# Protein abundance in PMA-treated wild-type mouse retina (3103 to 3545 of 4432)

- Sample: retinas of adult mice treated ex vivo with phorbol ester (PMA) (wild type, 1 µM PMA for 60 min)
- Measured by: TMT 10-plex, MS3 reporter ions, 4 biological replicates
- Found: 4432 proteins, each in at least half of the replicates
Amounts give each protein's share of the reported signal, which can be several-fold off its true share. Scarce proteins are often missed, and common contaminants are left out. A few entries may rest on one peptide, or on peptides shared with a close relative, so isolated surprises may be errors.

Rank	Gene	Description	Amount (ppm)
3103	Pacsin3	Protein kinase C and casein kinase II substrate protein 3	8.4
3104	Fam193a	Protein FAM193A	8.4
3105	Sbds	Ribosome maturation protein SBDS	8.4
3106	Vps13c	Intermembrane lipid transfer protein VPS13C	8.4
3107	Fam168a	Protein FAM168A	8.4
3108	Fam53b	Protein FAM53B	8.4
3109	Fsbp	Fibrinogen silencer-binding protein	8.4
3110	Capn5	Calpain-5	8.3
3111	Mavs	Mitochondrial antiviral-signaling protein	8.3
3112	Asb17	Ankyrin repeat and SOCS box protein 17	8.3
3113	Hdac3	Histone deacetylase 3	8.3
3114	Dab2ip	Disabled homolog 2-interacting protein	8.3
3115	Arf1	ADP-ribosylation factor 1	8.3
3116	Ephb2	Ephrin type-B receptor 2	8.3
3117	Zmiz2	Zinc finger MIZ domain-containing protein 2	8.2
3118	Rabggtb	Geranylgeranyl transferase type-2 subunit beta	8.2
3119	Raver1	Ribonucleoprotein PTB-binding 1	8.2
3120	Wnk1	Serine/threonine-protein kinase WNK1	8.2
3121	Ccnk	Cyclin-K	8.2
3122	Ptpn12	Tyrosine-protein phosphatase non-receptor type 12	8.2
3123	Luzp1	Leucine zipper protein 1	8.2
3124	Ccdc6	Coiled-coil domain-containing protein 6	8.2
3125	Dach1	Dachshund homolog 1	8.2
3126	Adprs	ADP-ribosylhydrolase ARH3	8.1
3127	Capza2	F-actin-capping protein subunit alpha-2	8.1
3128	Rab33b	Ras-related protein Rab-33B	8.1
3129	Lrrc40	Leucine-rich repeat-containing protein 40	8.1
3130	Cd3g	T-cell surface glycoprotein CD3 gamma chain	8.1
3131	Lrif1	Ligand-dependent nuclear receptor-interacting factor 1	8.1
3132	Psma4	Proteasome subunit alpha type-4	8.1
3133	Znf580	Zinc finger protein 580	8
3134	Ift81	Intraflagellar transport protein 81 homolog	8
3135	Acp2	Lysosomal acid phosphatase	8
3136	Arl2bp	ADP-ribosylation factor-like protein 2-binding protein	8
3137	Naa25	N-alpha-acetyltransferase 25, NatB auxiliary subunit	8
3138	Tpbg	Trophoblast glycoprotein	8
3139	Git2	ARF GTPase-activating protein GIT2	8
3140	Camkk1	Calcium/calmodulin-dependent protein kinase kinase 1	7.9
3141	Smarcad1	SWI/SNF-related matrix-associated actin-dependent regulator of chromatin subfamily A containing DEAD/H box 1	7.9
3142	Trap1	Heat shock protein 75 kDa, mitochondrial	7.9
3143	Atf7ip	Activating transcription factor 7-interacting protein 1	7.9
3144	Gria2	Glutamate receptor 2	7.9
3145	Pgm2l1	Glucose 1,6-bisphosphate synthase	7.9
3146	Ddx41	Probable ATP-dependent RNA helicase DDX41	7.9
3147	Cpsf2	Cleavage and polyadenylation specificity factor subunit 2	7.9
3148	Ap3m2	AP-3 complex subunit mu-2	7.9
3149	Inpp4a	Inositol polyphosphate-4-phosphatase type I A	7.9
3150	Ubp1	Upstream-binding protein 1	7.9
3151	Efr3a	Protein EFR3 homolog A	7.9
3152	Snrpd3	Small nuclear ribonucleoprotein Sm D3	7.8
3153	Vsx1	Visual system homeobox 1	7.8
3154	Szrd1	SUZ RNA-binding domain-containing	7.8
3155	Mrps22	Small ribosomal subunit protein mS22	7.8
3156	Puf60	Poly(U)-binding-splicing factor PUF60	7.8
3157	Lrch3	DISP complex protein LRCH3	7.8
3158	Tp53bp1	TP53-binding protein 1	7.8
3159	Ntpcr	Cancer-related nucleoside-triphosphatase homolog	7.8
3160	Msrb2	Methionine-R-sulfoxide reductase B2, mitochondrial	7.8
3161	Umps	Uridine 5'-monophosphate synthase	7.8
3162	Nvl	Nuclear valosin-containing protein-like	7.8
3163	Glrx2	Glutaredoxin-2, mitochondrial	7.7
3164	Sox5	Transcription factor SOX-5	7.7
3165	Arsa	Arylsulfatase A	7.7
3166	Twf1	Twinfilin-1	7.7
3167	Gtf2e1	General transcription factor IIE subunit 1	7.7
3168	Sp1	Transcription factor Sp1	7.7
3169	Flywch2	FLYWCH family member 2	7.7
3170	Tamm41	Phosphatidate cytidylyltransferase, mitochondrial	7.7
3171	Jpt1	Jupiter microtubule associated homolog 1	7.7
3172	Lamtor1	Ragulator complex protein LAMTOR1	7.6
3173	Evpl	Envoplakin	7.6
3174	Slc7a5	Large neutral amino acids transporter small subunit 1	7.6
3175	Rab13	Ras-related protein Rab-13	7.6
3176	Jpt2	Jupiter microtubule associated homolog 2	7.6
3177	Fam98a	Protein FAM98A	7.5
3178	Pcyt2	Ethanolamine-phosphate cytidylyltransferase	7.5
3179	Ola1	Obg-like ATPase 1	7.5
3180	Vps35l	VPS35 endosomal protein-sorting factor-like	7.5
3181	Cyth1	Cytohesin-1	7.5
3182	Thoc5	THO complex subunit 5 homolog	7.5
3183	Shank3	SH3 and multiple ankyrin repeat domains protein 3	7.5
3184	Bop1	Ribosome biogenesis protein BOP1	7.5
3185	Cwf19l2	CWF19-like protein 2	7.5
3186	Rfxap	Regulatory factor X-associated protein	7.4
3187	Eif3l	Eukaryotic translation initiation factor 3 subunit L	7.4
3188	Rpp38	Ribonuclease P protein subunit p38	7.4
3189	Pde12	2',5'-phosphodiesterase 12	7.4
3190	Gldc	Glycine dehydrogenase (decarboxylating), mitochondrial	7.4
3191	Cic	Protein capicua homolog	7.4
3192	Ap2s1	AP-2 complex subunit sigma	7.4
3193	Ighm	Immunoglobulin heavy constant mu	7.4
3194	Coa6	Cytochrome c oxidase assembly factor 6 homolog	7.4
3195	Snx15	Sorting nexin-15	7.4
3196	Dcaf1	DDB1- and CUL4-associated factor 1	7.4
3197	Sh2b1	SH2B adapter protein 1	7.4
3198	Gpatch2	G patch domain-containing protein 2	7.4
3199	Cast	Calpastatin	7.3
3200	Tmem209	Transmembrane protein 209	7.3
3201	Postn	Periostin	7.3
3202	Mocs2	Molybdopterin synthase sulfur carrier subunit	7.3
3203	Cnot9	CCR4-NOT transcription complex subunit 9	7.2
3204	Fbxo30	F-box only protein 30	7.2
3205	Magee1	Melanoma-associated antigen E1	7.2
3206	Ehmt1	Histone-lysine N-methyltransferase EHMT1	7.2
3207	Ddx27	Probable ATP-dependent RNA helicase DDX27	7.2
3208	Tbc1d4	TBC1 domain family member 4	7.2
3209	Rsrc1	Serine/Arginine-related protein 53	7.2
3210	Phf1	PHD finger protein 1	7.2
3211	Sobp	Sine oculis-binding protein homolog	7.1
3212	Tbc1d13	TBC1 domain family member 13	7.1
3213	Zbtb4	Zinc finger and BTB domain-containing protein 4	7.1
3214	Ralb	Ras-related protein Ral-B	7.1
3215	Kat7	Histone acetyltransferase KAT7	7
3216	Fam114a2	Protein FAM114A2	7
3217	Acbd6	Acyl-CoA-binding domain-containing protein 6	7
3218	Gucy2f	Retinal guanylyl cyclase 2	7
3219	Stx1a	Syntaxin-1A	7
3220	Bcl7c	B-cell CLL/lymphoma 7 protein family member C	7
3221	Fam161a	Protein FAM161A	7
3222	Bag4	BAG family molecular chaperone regulator 4	7
3223	Spin1	Spindlin-1	7
3224	Rab34	Ras-related protein Rab-34	7
3225	Os9	Protein OS-9	6.9
3226	Rpp25l	Ribonuclease P protein subunit p25-like protein	6.9
3227	Kif1b	Kinesin-like protein KIF1B	6.9
3228	Copb1	Coatomer subunit beta	6.9
3229	Uggt1	UDP-glucose:glycoprotein glucosyltransferase 1	6.9
3230	Insyn1	Inhibitory synaptic factor 1	6.9
3231	Katnb1	Katanin p80 WD40 repeat-containing subunit B1	6.9
3232	Cpe	Carboxypeptidase E	6.9
3233	Shroom2	Protein Shroom2	6.9
3234	Dhrs7b	Dehydrogenase/reductase SDR family member 7B	6.9
3235	Abl1	Tyrosine-protein kinase ABL1	6.9
3236	Tbc1d24	TBC1 domain family member 24	6.9
3237	Morf4l2	Mortality factor 4-like protein 2	6.9
3238	Ino80c	INO80 complex subunit C	6.9
3239	Dsel	Dermatan-sulfate epimerase-like protein	6.9
3240	Fam171a2	Protein FAM171A2	6.9
3241	Stx16	Syntaxin-16	6.9
3242	Prr3	Proline-rich protein 3	6.9
3243	Foxo3	Forkhead box protein O3	6.8
3244	Elp4	Elongator complex protein 4	6.8
3245	Plcd3	1-phosphatidylinositol 4,5-bisphosphate phosphodiesterase delta-3	6.8
3246	Csnk2a2	Casein kinase II subunit alpha'	6.8
3247	Tmem63b	Mechanosensitive cation channel TMEM63B	6.8
3248	Pbx1	Pre-B-cell leukemia transcription factor 1	6.8
3249	Saraf	Store-operated calcium entry-associated regulatory factor	6.7
3250	Vta1	Vacuolar protein sorting-associated protein VTA1 homolog	6.7
3251	Adprh	ADP-ribosylhydrolase ARH1	6.7
3252	Acbd7	Acyl-CoA-binding domain-containing protein 7	6.7
3253	Mrps6	Small ribosomal subunit protein bS6m	6.7
3254	Prorsd1	Prolyl-tRNA synthetase associated domain-containing protein 1	6.7
3255	Prickle1	Prickle-like protein 1	6.7
3256	Kifc2	Kinesin-like protein KIFC2	6.7
3257	Mis18bp1	Mis18-binding protein 1	6.6
3258	Suv39h2	Histone-lysine N-methyltransferase SUV39H2	6.6
3259	Ubr4	E3 ubiquitin-protein ligase UBR4	6.6
3260	Cdc40	Pre-mRNA-processing factor 17	6.6
3261	Kiaa1671	Uncharacterized protein KIAA1671	6.6
3262	Mccc1	Methylcrotonoyl-CoA carboxylase subunit alpha, mitochondrial	6.6
3263	Cuedc1	CUE domain-containing protein 1	6.6
3264	Nlgn2	Neuroligin-2	6.6
3265	Crem	cAMP-responsive element modulator	6.6
3266	Tp53bp2	Apoptosis-stimulating of p53 protein 2	6.6
3267	Herpud2	Homocysteine-responsive endoplasmic reticulum-resident ubiquitin-like domain member 2 protein	6.5
3268	Colgalt1	Procollagen galactosyltransferase 1	6.5
3269	Csnk1e	Casein kinase I isoform epsilon	6.5
3270	Mtx2	Metaxin-2	6.5
3271	Gpsm1	G-protein-signaling modulator 1	6.5
3272	Cap2	Adenylyl cyclase-associated protein 2	6.5
3273	Rnf13	E3 ubiquitin-protein ligase RNF13	6.5
3274	Arl15	ADP-ribosylation factor-like protein 15	6.5
3275	Mrpl21	Large ribosomal subunit protein bL21m	6.5
3276	Ift43	Intraflagellar transport protein 43 homolog	6.5
3277	Plekhb2	Pleckstrin homology domain-containing family B member 2	6.5
3278	Arpc4	Actin-related protein 2/3 complex subunit 4	6.5
3279	Naaa	N-acylethanolamine-hydrolyzing acid amidase	6.5
3280	Ap3s2	AP-3 complex subunit sigma-2	6.5
3281	Scamp3	Secretory carrier-associated membrane protein 3	6.4
3282	Actl6b	Actin-like protein 6B	6.4
3283	Mrps15	Small ribosomal subunit protein uS15m	6.4
3284	Rbpms2	RNA-binding protein with multiple splicing 2	6.4
3285	Ubn1	Ubinuclein-1	6.4
3286	Ago1	Protein argonaute-1	6.4
3287	Pde6c	Cone cGMP-specific 3',5'-cyclic phosphodiesterase subunit alpha'	6.4
3288	Arih1	E3 ubiquitin-protein ligase ARIH1	6.4
3289	Usp10	Ubiquitin carboxyl-terminal hydrolase 10	6.4
3290	Ube4a	Ubiquitin conjugation factor E4 A	6.3
3291	Gprin3	G protein-regulated inducer of neurite outgrowth 3	6.3
3292	Rnpc3	RNA-binding region-containing protein 3	6.3
3293	Aars2	Alanine--tRNA ligase, mitochondrial	6.3
3294	Hexim2	Protein HEXIM2	6.3
3295	Cfap97	Cilia- and flagella-associated protein 97	6.3
3296	Ppp6r2	Serine/threonine-protein phosphatase 6 regulatory subunit 2	6.3
3297	Stam	Signal transducing adapter molecule 1	6.3
3298	Erlec1	Endoplasmic reticulum lectin 1	6.3
3299	Vcam1	Vascular cell adhesion protein 1	6.3
3300	Daxx	Death domain-associated protein 6	6.3
3301	Pls3	Plastin-3	6.2
3302	Mrps33	Small ribosomal subunit protein mS33	6.2
3303	Xrn1	5'-3' exoribonuclease 1	6.2
3304	Itih1	Inter-alpha-trypsin inhibitor heavy chain H1	6.2
3305	Rasgrf2	Ras-specific guanine nucleotide-releasing factor 2	6.2
3306	Sarm1	NAD(+) hydrolase SARM1	6.2
3307	Zbtb18	Zinc finger and BTB domain-containing protein 18	6.2
3308	Rbm4b	RNA-binding protein 4B	6.2
3309	Kdm4a	Lysine-specific demethylase 4A	6.2
3310	Ccdc174	Coiled-coil domain-containing protein 174	6.2
3311	Spen	Msx2-interacting protein	6.2
3312	Klhl20	Kelch-like protein 20	6.2
3313	Pip4k2c	Phosphatidylinositol 5-phosphate 4-kinase type-2 gamma	6.2
3314	Cbx4	E3 SUMO-protein ligase CBX4	6.1
3315	Avl9	Late secretory pathway protein AVL9 homolog	6.1
3316	Akirin2	Akirin-2	6.1
3317	Ugp2	UTP--glucose-1-phosphate uridylyltransferase	6.1
3318	Lpcat1	Lysophosphatidylcholine acyltransferase 1	6.1
3319	Erlin1	Erlin-1	6.1
3320	Dtd1	D-aminoacyl-tRNA deacylase 1	6.1
3321	Ngfr	Tumor necrosis factor receptor superfamily member 16	6.1
3322	Ubap1	Ubiquitin-associated protein 1	6.1
3323	Ppp3cc	Serine/threonine-protein phosphatase 2B catalytic subunit gamma isoform	6.1
3324	Podxl	Podocalyxin	6.1
3325	Gmeb1	Glucocorticoid modulatory element-binding protein 1	6.1
3326	Sra1	Steroid receptor RNA activator 1	6
3327	Map2k4	Dual specificity mitogen-activated protein kinase kinase 4	6
3328	Htra1	Serine protease HTRA1	6
3329	S100a4	Protein S100-A4	6
3330	Sin3a	Paired amphipathic helix protein Sin3a	6
3331	Vps36	Vacuolar protein-sorting-associated protein 36	6
3332	Wipi2	WD repeat domain phosphoinositide-interacting protein 2	6
3333	Atf2	Cyclic AMP-dependent transcription factor ATF-2	6
3334	Ints1	Integrator complex subunit 1	5.9
3335	Smg9	Nonsense-mediated mRNA decay factor SMG9	5.9
3336	Hax1	HCLS1-associated protein X-1	5.9
3337	Sugp1	SURP and G-patch domain-containing protein 1	5.9
3338	Mrpl54	Large ribosomal subunit protein mL54	5.9
3339	Sfxn4	Sideroflexin-4	5.9
3340	Ufm1	Ubiquitin-fold modifier 1	5.9
3341	H2aj	Histone H2A.J	5.9
3342	Irf2bpl	Probable E3 ubiquitin-protein ligase IRF2BPL	5.9
3343	Slain2	SLAIN motif-containing protein 2	5.9
3344	Fgf2	Fibroblast growth factor 2	5.9
3345	Slc38a3	Sodium-coupled neutral amino acid transporter 3	5.9
3346	Rap1b	Ras-related protein Rap-1b	5.9
3347	Srbd1	S1 RNA-binding domain-containing protein 1	5.9
3348	Rusf1	RUS family member 1	5.9
3349	Triqk	Triple QxxK/R motif-containing protein	5.8
3350	Ptprk	Receptor-type tyrosine-protein phosphatase kappa	5.8
3351	Txnl1	Thioredoxin-like protein 1	5.8
3352	Sh3bp5l	SH3 domain-binding protein 5-like	5.8
3353	Uckl1	Uridine-cytidine kinase-like 1	5.8
3354	Rab21	Ras-related protein Rab-21	5.8
3355	Cabp1	Calcium-binding protein 1	5.8
3356	Pxn	Paxillin	5.8
3357	Baiap2	BAR/IMD domain-containing adapter protein 2	5.8
3358	Mrps28	Small ribosomal subunit protein bS1m	5.8
3359	Adgra1	Adhesion G protein-coupled receptor A1	5.8
3360	Ftsj3	pre-rRNA 2'-O-ribose RNA methyltransferase FTSJ3	5.8
3361	Clpb	Mitochondrial disaggregase	5.8
3362	Chordc1	Cysteine and histidine-rich domain-containing protein 1	5.8
3363	Limch1	LIM and calponin homology domains-containing protein 1	5.8
3364	Abl2	Tyrosine-protein kinase ABL2	5.8
3365	Prkacb	cAMP-dependent protein kinase catalytic subunit beta	5.8
3366	Ttc33	Tetratricopeptide repeat protein 33	5.8
3367	Rxra	Retinoic acid receptor RXR-alpha	5.8
3368	Atp6ap1	V-type proton ATPase subunit S1	5.8
3369	Rpp25	Ribonuclease P protein subunit p25	5.8
3370	Abcf2	ATP-binding cassette sub-family F member 2	5.8
3371	Src	Proto-oncogene tyrosine-protein kinase Src	5.8
3372	Fmc1	Protein FMC1 homolog	5.7
3373	Map3k5	Mitogen-activated protein kinase kinase kinase 5	5.7
3374	Tarbp2	RISC-loading complex subunit TARBP2	5.7
3375	Tasor2	Protein TASOR 2	5.7
3376	Mb21d2	Nucleotidyltransferase MB21D2	5.7
3377	Mrpl33	Large ribosomal subunit protein bL33m	5.7
3378	Osbpl6	Oxysterol-binding protein-related protein 6	5.7
3379	Eif4a1	Eukaryotic initiation factor 4A-I	5.7
3380	Pkig	cAMP-dependent protein kinase inhibitor gamma	5.7
3381	Rnf185	E3 ubiquitin-protein ligase RNF185	5.7
3382	Csk	Tyrosine-protein kinase CSK	5.7
3383	Ddost	Dolichyl-diphosphooligosaccharide--protein glycosyltransferase 48 kDa subunit	5.6
3384	Cwc25	Pre-mRNA-splicing factor CWC25 homolog	5.6
3385	Cops7a	COP9 signalosome complex subunit 7a	5.6
3386	Vwa1	von Willebrand factor A domain-containing protein 1	5.6
3387	Xab2	Pre-mRNA-splicing factor SYF1	5.6
3388	Ahsa1	Activator of 90 kDa heat shock protein ATPase homolog 1	5.6
3389	Lysmd2	LysM and putative peptidoglycan-binding domain-containing protein 2	5.6
3390	Nktr	NK-tumor recognition protein	5.6
3391	Zmpste24	CAAX prenyl protease 1 homolog	5.6
3392	Zfp292	Zinc finger protein 292	5.6
3393	Bcas3	BCAS3 microtubule associated cell migration factor	5.6
3394	Sipa1l1	Signal-induced proliferation-associated 1-like protein 1	5.6
3395	Yrdc	Threonylcarbamoyl-AMP synthase	5.6
3396	Exosc9	Exosome complex component RRP45	5.6
3397	Ythdf1	YTH domain-containing family protein 1	5.5
3398	Psma5	Proteasome subunit alpha type-5	5.5
3399	Rtn4rl2	Reticulon-4 receptor-like 2	5.5
3400	Nit1	Deaminated glutathione amidase	5.5
3401	Stk24	Serine/threonine-protein kinase 24	5.5
3402	Hspa1b	Heat shock 70 kDa protein 1B	5.5
3403	Camk4	Calcium/calmodulin-dependent protein kinase type IV	5.5
3404	Mucl3	Mucin-like protein 3	5.5
3405	Txnl4a	Thioredoxin-like protein 4A	5.4
3406	Kcna5	Potassium voltage-gated channel subfamily A member 5	5.4
3407	Otud6b	Deubiquitinase OTUD6B	5.4
3408	Dcun1d5	DCN1-like protein 5	5.4
3409	Q9CRC3	UPF0235 protein C15orf40 homolog	5.4
3410	Col12a1	Collagen alpha-1(XII) chain	5.4
3411	Fam210a	Protein FAM210A	5.4
3412	Sms	Spermine synthase	5.4
3413	Bles03	UPF0696 protein C11orf68 homolog	5.4
3414	Rell2	RELT-like protein 2	5.4
3415	Pabir1	P2R1A-PPP2R2A-interacting phosphatase regulator 1	5.4
3416	Rnf169	E3 ubiquitin-protein ligase RNF169	5.4
3417	Akna	Microtubule organization protein AKNA	5.3
3418	Pphln1	Periphilin-1	5.3
3419	Lars1	Leucine--tRNA ligase, cytoplasmic	5.3
3420	Commd6	COMM domain-containing protein 6	5.3
3421	Cobl	Protein cordon-bleu	5.3
3422	Pmpca	Mitochondrial-processing peptidase subunit alpha	5.3
3423	Phf23	PHD finger protein 23	5.3
3424	Slc44a2	Choline transporter-like protein 2	5.3
3425	Pcna	Proliferating cell nuclear antigen	5.3
3426	Tp53rkb	EKC/KEOPS complex subunit Tp53rkb	5.3
3427	Samm50	Sorting and assembly machinery component 50 homolog	5.3
3428	Psmd7	26S proteasome non-ATPase regulatory subunit 7	5.3
3429	Sh3kbp1	SH3 domain-containing kinase-binding protein 1	5.3
3430	Rimoc1	RAB7A-interacting MON1-CCZ1 complex subunit 1	5.3
3431	Sik3	Serine/threonine-protein kinase SIK3	5.3
3432	Atp13a5	Probable cation-transporting ATPase 13A5	5.3
3433	Usf1	Upstream stimulatory factor 1	5.3
3434	Eif2a	Eukaryotic translation initiation factor 2A	5.3
3435	Pcdh19	Protocadherin-19	5.3
3436	Plaa	Phospholipase A-2-activating protein	5.3
3437	Pttg1ip	Pituitary tumor-transforming gene 1 protein-interacting protein	5.2
3438	Sema7a	Semaphorin-7A	5.2
3439	Nfic	Nuclear factor 1 C-type	5.2
3440	Lamtor5	Ragulator complex protein LAMTOR5	5.2
3441	Capza1	F-actin-capping protein subunit alpha-1	5.2
3442	Gpr162	Probable G-protein coupled receptor 162	5.2
3443	Topbp1	DNA topoisomerase 2-binding protein 1	5.2
3444	Nid1	Nidogen-1	5.2
3445	Snrpf	Small nuclear ribonucleoprotein F	5.2
3446	Plekha2	Pleckstrin homology domain-containing family A member 2	5.2
3447	Gns	N-acetylglucosamine-6-sulfatase	5.2
3448	Naprt	Nicotinate phosphoribosyltransferase	5.2
3449	Mrpl40	Large ribosomal subunit protein mL40	5.2
3450	Cst3	Cystatin-C	5.1
3451	Rbm12b1	RNA-binding protein 12B-A	5.1
3452	Fkbp1a	Peptidyl-prolyl cis-trans isomerase FKBP1A	5.1
3453	Brf1	Transcription factor IIIB 90 kDa subunit	5.1
3454	Diras2	GTP-binding protein Di-Ras2	5.1
3455	Reck	Reversion-inducing cysteine-rich protein with Kazal motifs	5.1
3456	Pisd	Phosphatidylserine decarboxylase proenzyme, mitochondrial	5.1
3457	Ncoa6	Nuclear receptor coactivator 6	5.1
3458	Sap30l	Histone deacetylase complex subunit SAP30L	5.1
3459	Rangap1	Ran GTPase-activating protein 1	5.1
3460	Mpg	DNA-3-methyladenine glycosylase	5.1
3461	Q80WR5	UPF0688 protein C1orf174 homolog	5.1
3462	Galnt7	N-acetylgalactosaminyltransferase 7	5.1
3463	Uap1l1	UDP-N-acetylhexosamine pyrophosphorylase-like protein 1	5.1
3464	Cog1	Conserved oligomeric Golgi complex subunit 1	5.1
3465	Mprip	Myosin phosphatase Rho-interacting protein	5
3466	Psmd12	26S proteasome non-ATPase regulatory subunit 12	5
3467	Ncoa1	Nuclear receptor coactivator 1	5
3468	Wipf3	WAS/WASL-interacting protein family member 3	5
3469	Eefsec	Selenocysteine-specific elongation factor	5
3470	Q922M7	Ashwin	5
3471	Vipas39	Spermatogenesis-defective protein 39 homolog	5
3472	Fnbp4	Formin-binding protein 4	5
3473	Abt1	Activator of basal transcription 1	5
3474	Sall2	Sal-like protein 2	5
3475	Tyrp1	5,6-dihydroxyindole-2-carboxylic acid oxidase	5
3476	Muc2	Mucin-2	5
3477	Leo1	RNA polymerase-associated protein LEO1	5
3478	Mnat1	CDK-activating kinase assembly factor MAT1	5
3479	Ptp4a2	Protein tyrosine phosphatase type IVA 2	5
3480	Khdrbs2	KH domain-containing, RNA-binding, signal transduction-associated protein 2	5
3481	Psmd13	26S proteasome non-ATPase regulatory subunit 13	5
3482	Osbpl9	Oxysterol-binding protein-related protein 9	5
3483	Reep1	Receptor expression-enhancing protein 1	4.9
3484	Mlycd	Malonyl-CoA decarboxylase, mitochondrial	4.9
3485	Pank4	4'-phosphopantetheine phosphatase	4.9
3486	Iars1	Isoleucine--tRNA ligase, cytoplasmic	4.9
3487	Nfix	Nuclear factor 1 X-type	4.9
3488	Hif1an	Hypoxia-inducible factor 1-alpha inhibitor	4.9
3489	Polr3b	DNA-directed RNA polymerase III subunit RPC2	4.9
3490	Nsd2	Histone-lysine N-methyltransferase NSD2	4.9
3491	Kansl2	KAT8 regulatory NSL complex subunit 2	4.9
3492	Inf2	Inverted formin-2	4.9
3493	Thoc1	THO complex subunit 1	4.9
3494	Kyat1	Kynurenine--oxoglutarate transaminase 1	4.9
3495	Rab12	Ras-related protein Rab-12	4.9
3496	Gse1	Genetic suppressor element 1	4.9
3497	Dpm1	Dolichol-phosphate mannosyltransferase subunit 1	4.9
3498	Ptprz1	Receptor-type tyrosine-protein phosphatase zeta	4.9
3499	Nxnl2	Nucleoredoxin-like protein 2	4.8
3500	Crtac1	Cartilage acidic protein 1	4.8
3501	Lactb	Serine beta-lactamase-like protein LACTB, mitochondrial	4.8
3502	Ebpl	Emopamil-binding protein-like	4.8
3503	Uba3	NEDD8-activating enzyme E1 catalytic subunit	4.8
3504	Kdm4c	Lysine-specific demethylase 4C	4.8
3505	Slx4ip	Protein SLX4IP	4.8
3506	Trappc3	Trafficking protein particle complex subunit 3	4.8
3507	Chd1l	Chromodomain-helicase-DNA-binding protein 1-like	4.8
3508	Slc9b2	Sodium/hydrogen exchanger 9B2	4.8
3509	Tm9sf4	Transmembrane 9 superfamily member 4	4.8
3510	Pex6	Peroxisomal ATPase PEX6	4.8
3511	Ccdc13	Coiled-coil domain-containing protein 13	4.8
3512	Brsk1	Serine/threonine-protein kinase BRSK1	4.8
3513	Rdh13	Retinol dehydrogenase 13	4.7
3514	Agap3	Arf-GAP with GTPase, ANK repeat and PH domain-containing protein 3	4.7
3515	Nkap	NF-kappa-B-activating protein	4.7
3516	Mthfd1l	Monofunctional C1-tetrahydrofolate synthase, mitochondrial	4.7
3517	Mix23	Protein MIX23	4.7
3518	Pwwp2a	PWWP domain-containing protein 2A	4.7
3519	Marchf1	E3 ubiquitin-protein ligase MARCHF1	4.7
3520	Kif1a	Kinesin-like protein KIF1A	4.7
3521	Acot2	Acyl-coenzyme A thioesterase 2, mitochondrial	4.7
3522	Sh3bgrl2	SH3 domain-binding glutamic acid-rich-like protein 2	4.7
3523	Vldlr	Very low-density lipoprotein receptor	4.7
3524	Zdbf2	DBF4-type zinc finger-containing protein 2 homolog	4.7
3525	Arhgap24	Rho GTPase-activating protein 24	4.7
3526	Nedd4l	E3 ubiquitin-protein ligase NEDD4-like	4.7
3527	Kcnj14	ATP-sensitive inward rectifier potassium channel 14	4.7
3528	Mtf2	Metal-response element-binding transcription factor 2	4.7
3529	Herc4	Probable E3 ubiquitin-protein ligase HERC4	4.6
3530	Tbc1d12	TBC1 domain family member 12	4.6
3531	Xrcc4	DNA repair protein XRCC4	4.6
3532	Pwwp3a	PWWP domain-containing DNA repair factor 3A	4.6
3533	Q8VE95	UPF0598 protein C8orf82 homolog	4.6
3534	Prdx4	Peroxiredoxin-4	4.6
3535	Cd34	Hematopoietic progenitor cell antigen CD34	4.6
3536	Col9a2	Collagen alpha-2(IX) chain	4.6
3537	Dock4	Dedicator of cytokinesis protein 4	4.6
3538	Grsf1	G-rich sequence factor 1	4.6
3539	Bex2	Protein BEX2	4.6
3540	Acot1	Acyl-coenzyme A thioesterase 1	4.6
3541	Isoc1	Isochorismatase domain-containing protein 1	4.5
3542	Fhip1b	FHF complex subunit HOOK-interacting protein 1B	4.5
3543	Slc6a1	Sodium- and chloride-dependent GABA transporter 1	4.5
3544	Tmx3	Protein disulfide-isomerase TMX3	4.5
3545	Pcare	Photoreceptor cilium actin regulator	4.5